JMJ14 Lysine-specific demethylase JMJ14 in Arabidopsis thaliana

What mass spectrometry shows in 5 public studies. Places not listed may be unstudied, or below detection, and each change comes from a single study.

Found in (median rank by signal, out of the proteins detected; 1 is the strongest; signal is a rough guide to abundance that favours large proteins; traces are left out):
* root  #3800 of 7800 (2 studies, 3000 to 4600)
* seed  #4900 of 7800 (1 study)

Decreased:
* carbon starvation vs control with carbon, in Arabidopsis thaliana Col-0 plants: quantified only in control (n=4)

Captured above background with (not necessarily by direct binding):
* TRB1-GFP pull-down vs EDS1-GFP background control, in anti-GFP pull-downs from nuclei-enriched extracts of leaves of transgenic Arabidopsis thaliana plants: 2.1× (n=3)
* TRB3-GFP pull-down vs EDS1-GFP background control, in anti-GFP pull-downs from nuclei-enriched extracts of leaves of transgenic Arabidopsis thaliana plants: 3.5× (n=3)